**mvd1 Diphosphomevalonate decarboxylase, Schizosaccharomyces pombe**

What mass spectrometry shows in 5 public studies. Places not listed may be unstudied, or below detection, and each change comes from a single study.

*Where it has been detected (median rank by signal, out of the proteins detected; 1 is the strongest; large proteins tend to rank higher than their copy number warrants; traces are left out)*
cultured cells — no. 510 of 1800 (4 studies, 340 to 770)

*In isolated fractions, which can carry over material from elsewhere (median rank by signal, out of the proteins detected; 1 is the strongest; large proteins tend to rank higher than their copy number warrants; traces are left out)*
cultured cells, culture medium — no. 820 of 2800 (1 study)

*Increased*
phosphate starvation for 12 h vs phosphate-replete medium — culture medium of Schizosaccharomyces pombe cells grown in defined synthetic medium for 12 h — 3.4-fold (n=3)

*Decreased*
thiamine (6 h, slp1 repression) vs 0 h — fission yeast p41-nmt1:slp1 cells grown in EMM — 1.8-fold (n=4)